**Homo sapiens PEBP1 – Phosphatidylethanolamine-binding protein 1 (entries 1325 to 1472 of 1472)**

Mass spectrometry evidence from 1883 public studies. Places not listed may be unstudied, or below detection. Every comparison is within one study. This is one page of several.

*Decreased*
  colon tissue from colorectal cancer patients; colorectal cancer tumor vs adjacent normal tissue: 1.5x (n=45)
  colorectal adenocarcinoma tissue of colorectal cancer patients vs colonic mucosa of colorectal cancer patients; colorectal adenocarcinoma vs matched benign colonic mucosa: 1.6x (n=15)
  pan-cytokeratin-positive keratinocytes laser-microdissected from FFPE skin biopsies of people; toxic epidermal necrolysis vs healthy skin: 1.8x (n=5)
  microdissected parenchymal regions of pancreas from pancreatic ductal adenocarcinoma patients; neoplastic parenchyma vs histologically healthy acinar parenchyma: 3.3x (n=9)
  human HEK293T cells; cPDS vs untreated: 1.5x (n=5)
  human HEK293T cells; MG132 vs DMSO in complete medium: 1.7x (n=4)
  human HEK293T cells; MG132 vs DMSO in cysteine-free medium: 1.6x (n=4)
  CD34-positive hematopoietic stem cells from mobilized peripheral blood of healthy donors, expanded in vitro; 14 days on 2D polystyrene vs day 0: 1.9x (n=4)
  CD34-positive hematopoietic stem cells from mobilized peripheral blood of healthy donors, expanded in vitro; 14 days on 3D PDMS scaffolds vs day 0: 1.8x (n=4)
  differentiated human HepaRG hepatocyte-like cells; high-dose deoxynivalenol vs DMSO vehicle: 1.6x (n=4)
  hepatic progenitor cells (day 9 of differentiation) derived from human embryonic stem cells; HNF4A DNA-binding domain deletion vs wild type, at day 9: 1.6x (n=4)
  human HFF-1 foreskin fibroblasts; HCMV infection (72 h) vs mock, in wild-type cells: 1.7x (n=4)
  human HFF-1 foreskin fibroblasts; HCMV infection (72 h) vs mock, in ZAP knockout cells: 1.6x (n=4)
  human HFFF-TERT fibroblasts; MG132 (from 2 h after infection) vs no MG132, in vaccinia virus infection at 12 h: 1.6x (n=3)
  human HMC3 microglial cells; narciclasine (24 h) vs DMSO: 1.5x (n=3)
  human HMC3 microglial cells; Torin2 (24 h) vs DMSO: 1.6x (n=3)
  human HT-29 colorectal adenocarcinoma cells; 25 µM mitragynine (24 h) vs DMSO vehicle: 1.9x (n=5)
  human HT-29 colorectal adenocarcinoma cells; 50 µM mitragynine (24 h) vs DMSO vehicle: 3.3x (n=5)
  human Huh7 hepatoma cells; MERS-CoV infection (24 h) vs mock: 1.3x (n=3)
  human IMR-32 neuroblastoma cells stably transduced with shRNA lentivirus; PHLDA1 silencing vs control shRNA: 1.5x (n=5)
  H9 human embryonic stem cells differentiating into induced neurons by NGN2 induction; day 2 vs day 0 of neuronal differentiation: 1.3x (n=2)
  infrarenal abdominal aorta tissue from human adults; aneurysm tissue without thrombus vs control aorta: 3.3x (n=5)
  laser-microdissected inner epidermis (excluding stratum corneum) of human skin biopsies; lesional vs non-lesional skin of psoriasis patients: 1.6x (n=8)
  laser-microdissected inner epidermis (excluding stratum corneum) of human skin biopsies; lesional psoriasis skin vs healthy control skin: 1.7x (n=8)
  human iPSC-derived (KOLF2.1J) neurons differentiated for 21 days; HSV-1 (MOI 1, 5 days) vs mock infection: 2.2x (n=3)
  human Ff-I01 iPSCs differentiated into hepatocyte-like cells in 2D culture; day 4 of differentiation vs day 0 iPSCs: 2.3x (n=2)
  human Ff-I01 iPSCs differentiated into hepatocyte-like cells in 2D culture; day 7 of differentiation vs day 0 iPSCs: 4.9x (n=3)
  human Ff-I01 iPSCs differentiated into hepatocyte-like cells in 2D culture; day 9 of differentiation vs day 0 iPSCs: 4.8x (n=3)
  human Ff-I01 iPSCs differentiated into hepatocyte-like cells in 2D culture; day 11 of differentiation vs day 0 iPSCs: 3.2x (n=3); this study has 2 more such comparisons
  human K029A melanoma cells; chronic BRAF-inhibitor resistant vs parental, both DMSO-treated: 3.9x (n=3)
  human K562 chronic myeloid leukemia cells and their imatinib-resistant derivative ImR; imatinib-resistant ImR vs parental K562, both drug-free: 1.4x (n=4)
  adjacent non-tumour kidney tissue from patients with chromophobe renal cell carcinoma; chromophobe renal cell carcinoma tumour vs adjacent healthy kidney tissue: 2.3x (n=10)
  formalin-fixed paraffin-embedded kidney explant tissue from humans; diabetic kidney disease vs non-diseased kidney: 1.6x (n=5)
  liver tissue from patients with hepatocellular carcinoma; hepatocellular carcinoma tumor vs adjacent non-tumor tissue: 2.3x (n=124)
  liver tissue of hepatocellular carcinoma patients; hepatocellular carcinoma tumor vs matched adjacent non-tumor tissue: 1.6x (n=8)
  formalin-fixed paraffin-embedded liver tissue from patients with hepatocellular carcinoma; lymphocyte-rich hepatocellular carcinoma vs adjacent normal tissue: 2x (n=13)
  immune cell-depleted cell pellets (tumor, hepatocyte and stromal cells) from liver tissue of patients with hepatocellular carcinoma; hepatocellular carcinoma tumor vs adjacent non-tumorous liver: 1.9x (n=29)
  RIPA-soluble protein fraction of human liver tissue; severe alcohol-related hepatitis vs healthy liver: 3.1x (n=11)
  RIPA-soluble protein fraction of human liver tissue; alcohol-related cirrhosis vs healthy liver: 1.7x (n=11)
  RIPA-soluble protein fraction of human liver tissue; severe alcohol-related hepatitis vs alcohol-related cirrhosis: 1.7x (n=12)
  RIPA-insoluble protein fraction of human liver tissue; severe alcohol-related hepatitis vs healthy liver: 2.7x (n=11)
  RIPA-insoluble protein fraction of human liver tissue; severe alcohol-related hepatitis vs alcohol-related cirrhosis: 2.2x (n=11)
  surgically resected lung tissue from lung adenocarcinoma patients; lung adenocarcinoma vs matched adjacent normal lung: 1.9x (n=22)
  lung tissue of non-small cell lung cancer patients; lung tumor vs normal tumor-adjacent tissue: 1.7x (n=25)
  cytosolic fraction of human MB135 myoblasts with inducible PABPN1 Ala16; doxycycline-induced expanded PABPN1 (Ala16) vs vehicle: 1.6x (n=3)
  soluble nuclear fraction of human MB135 myoblasts with inducible PABPN1 Ala16; doxycycline-induced expanded PABPN1 (Ala16) vs vehicle: 1.6x (n=3)
  human MCF7 breast cancer cells; co-culture with MDA-MB-231 cells (24 h, Transwell) vs culture alone: 1.3x (n=3)
  human MCF-7 breast cancer cells FACS-sorted from 3D spheroids; co-culture with neural progenitor cells vs spheroids alone: 2x (n=4)
  formalin-fixed paraffin-embedded pancreas tissue from people; acinar cell carcinoma vs normal: 1.9x (n=9)
  formalin-fixed paraffin-embedded pancreas tissue from people; pancreatoblastoma vs normal: 1.8x (n=9)
  formalin-fixed paraffin-embedded pancreas tissue from people; pancreatic ductal adenocarcinoma vs normal: 4.1x (n=9)
  pancreatic cells differentiated in vitro from human embryonic stem cell line HUES8; day 59 duct-like organoids vs day 13 pancreatic progenitors: 1.3x (n=3)
  human PaTu-8902 pancreatic cancer cells; 5 uM brequinar (24 h) vs DMSO: 1.3x (n=3)
  human PaTu-8902 pancreatic cancer cells; 500 nM brequinar (7 days) vs DMSO: 1.5x (n=3)
  single human PC3 prostate cancer cells; cisplatin-induced drug-resistant cells vs parental: 1.7x (n=72)
  human induced pluripotent stem cell-derived retinal pigment epithelium monolayers; 48 h after enzymatic dissociation vs undissociated monolayer: 1.5x (n=3)
  human SH-SY5Y neuroblastoma cells; retinoic acid in 10% FBS for 6 days vs undifferentiated: 1.8x (n=3)
  full-thickness skin biopsies from leg wounds of healthy older adults; 2 days after wounding vs 1 day after wounding: 1.6x (n=14)
  full-thickness skin biopsies from leg wounds of healthy older adults; 7 days after wounding vs 1 day after wounding: 2.2x (n=14)
  sonicate fluid from arthroplasty components removed at revision surgery from people; periprosthetic joint infection vs non-infectious arthroplasty failure: 1.6x (n=24)
  human naive pluripotent stem cells differentiated in 2D culture toward trophectoderm; 2% DMSO vs N2B27 medium without DMSO: 1.6x
  tumour interstitial fluid from human skin tumour biopsies; squamous cell carcinoma vs basal cell carcinoma: 2.5x (n=7)
  human U1 promonocytic cells latently infected with HIV-1; prostratin vs untreated: 1.3x (n=3)
  human U-2 OS osteosarcoma cells; CPSF6 knockdown vs non-silencing control, both at 37 °C: 1.9x (n=4)
  human U-2 OS osteosarcoma cells; CPSF6 knockdown vs non-silencing control, both at 32 °C: 1.8x (n=4)
  human U-2 OS osteosarcoma cells; CPSF6 knockdown vs non-silencing control, both at 39 °C: 2.4x (n=4)
  culture supernatant of human U937 cells; TNF plus Smac mimetic plus IDN-6556 (7 h) vs untreated: 1.8x (n=4)
  culture supernatant of human U937 cells; IDN-6556 added to TNF plus Smac mimetic (7 h): 1.7x (n=4)
  urine of adult people; CKD stage 5 vs healthy controls: 2.5x (n=6)
  urine of adult people; CKD stage 5 vs CKD stage 1: 3.1x (n=9)

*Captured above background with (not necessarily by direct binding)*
  anti-FLAG pull-downs from human 293 cells transfected with FLAG-AK2 vs anti-FLAG pull-downs from human 293 cells transfected with empty vector; FLAG-AK2 pull-down vs empty vector pull-down, both SDA crosslinked in cells: 2.3x (n=3)
  neutravidin pull-downs of biotinylated proteins from human adipocytes differentiated in culture from adipose-derived progenitor cells; PLIN1-APEX2 labeling vs negative control without H2O2, both with forskolin: quantified only in PLIN1 Fsk (n=3)
  anti-HA immunoprecipitates from human ARPE19 cells with doxycycline-inducible CLN3-HA; CLN3-HA pull-down in complete medium vs control pull-down: quantified only in CLN3 basal (n=3)
  human cerebrospinal fluid peptides in the flow-through of mixed-mode anion exchange glycopeptide enrichment; nanoparticle set A enrichment vs no nanoparticles: 8.5x (n=2)
  human cerebrospinal fluid peptides in the flow-through of mixed-mode anion exchange glycopeptide enrichment; nanoparticle set B enrichment vs no nanoparticles: 6.7x (n=2)
  GFP-Trap pull-downs from the membranous fraction of human Hap1 cells; STG-p62 pull-down vs p62 knockout pull-down: 2.1x (n=3)
  UV-crosslinked human HCT116 cells, RNA-crosslinked proteins released by targeted RNase H digestion; RNase H digestion of 28S rRNA vs no RNase H: 2.3x (n=5)
  streptavidin pull-downs from human HCT116 cells; RPN11-tag pull-down vs untagged wild-type control, both crosslinked: 2.2x (n=2)
  Strep-Tactin pull-downs from human HEK293 Flp-In T-REx cells stably expressing Strep-HA tagged bait proteins; PP1alpha pull-down vs GFP alone: 17x (n=3)
  click chemistry streptavidin pull-downs (hydroxylamine eluted) from human HEK293T cells; alk-16 labelling vs DMSO, both hydroxylamine eluted: 2.2x (n=3)
  anti-HA pull-downs from human HepG2-NTCP cells transfected with empty vector or HA-tagged hepatitis B virus core protein; HBc-HA pull-down vs empty vector control pull-down: quantified only in HBc-HA (n=3)
  streptavidin pull-downs of biotin-labelled proteins from MALT1-knockout Jurkat cells reconstituted with UltraID constructs; UltraID-MALT1 wild type vs UltraID-P2A-MALT1 control: quantified only in UltraID-MALT1 wt (n=3)
  human L3.6sl pancreatic cancer cells; 3D spheroids (tumor-initiating cell enriched) vs 2D culture: 1.5x (n=2)
  BAR pull-downs from human MCF7 cells; ERα BAR vs no-primary-antibody control: 4.8x (n=3)
  KMT2A-rearranged B-cell precursor acute lymphoblastic leukemia patient-derived xenograft cells isolated from spleens of NSG mice; surface biotinylation pull-down vs non-biotinylated control: quantified only in Biotinylated (n=11)
  primary high-grade serous ovarian cancer cells derived from patient ascites and cultured ex vivo; 3D spheres enriched for cancer stem cells vs adherent 2D culture: 2x (n=10)
  streptavidin pull-downs of biotin-phenol-labeled proteins from human UW228 medulloblastoma cells expressing FRS2 fusions; FRS2-APEX2 pull-down vs FRS2-mNeonGreen no-APEX control, in serum-free medium: quantified only in APEX2 serum-free (n=3)
  streptavidin pull-downs from human embryonic stem cell-derived ventricular cardiomyocytes; ZNF436-TurboID pull-down vs GFP control pull-down, both with biotin: 2.3x (n=2)

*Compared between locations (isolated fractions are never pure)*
  Homo sapiens; primary adipocytes vs stromal vascular fraction: 2.2x higher (n=7)
  guanidine-HCl extracts of thoracic aortic aneurysm tissue from patients; anion exchange late peak vs protein extract: 20x lower (n=3)
  guanidine-HCl extracts of thoracic aortic aneurysm tissue from patients; anion exchange early peak vs protein extract: 15x lower (n=3)
  guanidine-HCl extracts of thoracic aortic aneurysm tissue from patients; heparin cation exchange peak vs protein extract: 4.7x lower (n=4)
  extracellular vesicles isolated by density gradient from postmortem brain tissue of individuals with Alzheimer's disease; density fraction 4 (endo-lysosomal-enriched EVs) vs fraction 1 (plasma membrane-enriched EVs): 2.4x lower (n=8)
  extracellular vesicles isolated by density gradient from postmortem brain tissue of individuals with Alzheimer's disease; density fraction 7 (mitochondria-enriched EVs) vs fraction 4 (endo-lysosomal-enriched EVs): 2.1x lower (n=8)
  extracellular vesicles isolated by density gradient from postmortem brain tissue of individuals with Alzheimer's disease; density fraction 8 vs fraction 1: 3.5x lower (n=5)
  Homo sapiens culture medium; CAF secretome vs colorectal cancer cell secretome: 1.3x lower (n=9)
  Homo sapiens CD4+ T cells; nucleus vs cytosol, resting cells: 6.1x lower (n=3)
  Homo sapiens CD4+ T cells; membrane/organelle fraction vs cytosol, resting cells: 3.8x lower (n=3)
  cortical brain tissue of healthy adult humans; isolated cerebral vessels vs bulk cortical tissue: 26x lower (n=4)
  Homo sapiens cerebrospinal fluid; extracellular vesicles vs input CSF: 6x lower (n=2, technical repeats)
  Homo sapiens cultured cells; nucleus vs cytoplasm in mock-infected cells: 7.2x lower (n=4)
  Homo sapiens; dermal interstitial fluid vs blood plasma: 25x higher (n=5)
  conditioned medium of human DiFi colorectal cancer cells; supermeres vs extracellular vesicle pellet, 2D culture: 4.7x higher (n=3)
  conditioned medium of human DiFi colorectal cancer cells; supermeres vs extracellular vesicle pellet, 3D culture: 4.4x higher (n=3)
  conditioned medium of human DiFi colorectal cancer cells grown in a 3D hollow-fiber bioreactor; heavy EVs vs small EVs: 7.7x lower (n=4)
  conditioned medium of human DiFi colorectal cancer cells grown in a 3D hollow-fiber bioreactor; non-vesicular fraction vs small EVs: quantified only in Small EVs (n=4)
  Homo sapiens; embryonic stem cells vs foreskin fibroblasts: 1.6x higher (n=3)
  Homo sapiens; fibroblasts vs embryonic stem cells: 4.9x lower (n=3)
  laser-capture microdissected formalin-fixed lung tissue from humans; fibroblastic foci vs IPF alveoli: 2.4x higher (n=12)
  Homo sapiens; foreskin fibroblasts vs H9 embryonic stem cells: 1.3x lower (n=3)
  Homo sapiens; foreskin fibroblasts vs HS980 embryonic stem cells: 1.5x lower (n=3)
  Homo sapiens foreskin fibroblasts; nuclear vs cytoplasmic fraction, mock-infected: 49x lower (n=3)
  Homo sapiens; tumor cell regions vs cancer-associated fibroblast regions: 3.2x lower (n=3)
  Homo sapiens plasma membrane; HBMEC/ciB vs hCMEC/D3 plasma membrane: 1.6x higher (n=3)
  Homo sapiens HEK293F cells; nuclear fraction vs cytoplasmic fraction: 8.3x lower (n=4)
  Homo sapiens; hepatic stellate cells vs hepatocytes: 28x lower (n=3)
  Homo sapiens; HepG2 cells vs PH5CH hepatocytes: 5x higher (n=3)
  Homo sapiens; Huh-7 Lunet hepatoma cells vs HEK293 cells: 1.5x higher (n=4)
  Homo sapiens; KURAMOCHI vs NIHOVCAR3 cells: 2.6x higher (n=6)
  Homo sapiens; liver sinusoidal endothelial cells vs hepatocytes: 21x lower (n=3)
  Homo sapiens; low-density vs normal-density neutrophils, both after surgery: 2.2x higher (n=4)
  extracellular vesicles from human MDA-MB-231 breast cancer cells; MoVes vs small EVs: 2x higher (n=3)
  Homo sapiens; monocytes vs CD8+ T cells: 2.5x lower (n=4)
  human neural stem cells; nucleus vs whole cell input: 4.7x lower (n=4)
  human neural stem cells; nucleus vs cytosol: 5.3x lower (n=4)
  Homo sapiens; hSYN1::dTomato+ neurons vs SOX2::EGFP+ progenitors at day 90: 1.3x higher (n=3)
  Homo sapiens; hSYN1::dTomato+ neurons vs SOX2::EGFP+ progenitors at day 120: 1.4x higher (n=3)
  Homo sapiens; ductal organoids vs exocrine tissue: 4.4x lower (n=2)
  Homo sapiens; stroma vs tumor epithelium: 2.2x higher (n=15)
  Homo sapiens; PC3 vs 22RV1 cells, both vehicle controls in full medium: 2.6x lower (n=2)
  Homo sapiens; RKO cells vs iPSCs: 1.7x lower (n=3)
  Homo sapiens; SCC-25 cells vs HSC-6 cells: 2.8x lower (n=3)
  human SW480 colorectal cancer cells; small membrane-bound remnants vs cell lysate: 2.3x lower (n=3)
  Homo sapiens; fibroblast-like synoviocytes vs mesenchymal stromal cells: 1.8x higher (n=5)
  Homo sapiens; whole adipose tissue vs stromal vascular fraction: 2x higher (n=7)

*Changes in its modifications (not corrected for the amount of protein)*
  K150 acetylation (P30086): human HAP1 cells; HDAC3 knockout with catalytically inactive HDAC3 vs wild type: 2x lower (n=3)
  K47 acetylation (P30086): human HAP1 cells; HDAC3 knockout with catalytically inactive HDAC3 vs wild type: 2.1x lower (n=3)
  S185 phosphorylation (P30086): human BL-2 Burkitt lymphoma cells; 30 min anti-IgM stimulation vs unstimulated, both with DMSO solvent: 1.6x higher (n=2)
  S52 phosphorylation (P30086): human OE19 oesophageal adenocarcinoma cells; lapatinib (24 h) vs DMSO: 2.2x lower (n=3)
  S52 phosphorylation (P30086): human RPE1 epithelial cells; DYRK1B-SFB overexpression (doxycycline, 36 h) vs DYRK1B control line: 2.2x higher (n=2)
  S52 phosphorylation (P30086): differentiated human SGBS adipocytes at day 12; 2 µM rosiglitazone vs solvent control: 2.1x higher (n=4)
  S52 phosphorylation (P30086): human skin-derived mast cells cultured from skin; SCF (30 min) vs untreated: 43x lower (n=3)
  S52 phosphorylation (P30086): human skin-derived mast cells cultured from foreskin tissue; SCF (30 min) vs untreated: 43x lower (n=3)
  T42 phosphorylation (P30086): human pluripotent stem cells differentiating into cerebral organoids; 4 days vs 0 min of differentiation: 1.4x lower (n=4)
  T42 phosphorylation (P30086): human pluripotent stem cells differentiating into cerebral organoids; 8 days vs 0 min of differentiation: 1.6x lower (n=4)
  T44 phosphorylation (P30086): human PANC-1 pancreatic carcinoma cells; vvDD-IL2 vaccinia virus infection vs mock: 1.7x lower (n=4)
  T51 phosphorylation (P30086): human HaCaT cells; 10% serum (10 min) vs untreated: 16x higher (n=4)
  T51 phosphorylation (P30086): differentiated human SGBS adipocytes at day 12; 2 µM rosiglitazone vs solvent control: 2.3x higher (n=4)